## ECPAS Proteasome adapter and scaffold protein ECM29 in Bos taurus

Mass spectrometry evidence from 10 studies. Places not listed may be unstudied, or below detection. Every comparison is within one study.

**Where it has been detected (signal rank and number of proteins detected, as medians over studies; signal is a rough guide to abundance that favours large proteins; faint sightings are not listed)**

  arcuate nucleus: no. 590 of 4300 (1 study)
  MDBK cells: no. 870 of 3100 (1 study)
  MDBK cells (Bos taurus with Caprine alphaherpesvirus 1): no. 900 of 3100 (1 study)
  granulosa cells: no. 1100 of 4100 (1 study)
  kidney: no. 1300 of 5200 (1 study)
  8-12 cell embryo: no. 1000 of 1600 (1 study)
  myoblasts: no. 1900 of 4800 (1 study)
  rumen epithelium: no. 1600 of 3000 (1 study)
  submandibular gland: no. 1800 of 3100 (1 study)

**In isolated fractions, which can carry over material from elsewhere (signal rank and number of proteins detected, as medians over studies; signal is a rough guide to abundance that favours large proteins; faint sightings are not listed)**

  uterine fluid, extracellular vesicles: no. 160 of 2100 (1 study)

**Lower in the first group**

  estrous cycle day 8-12 vs day 5-7, in corpus luteum of German Fleckvieh dairy cows: 1.6-fold (n=8)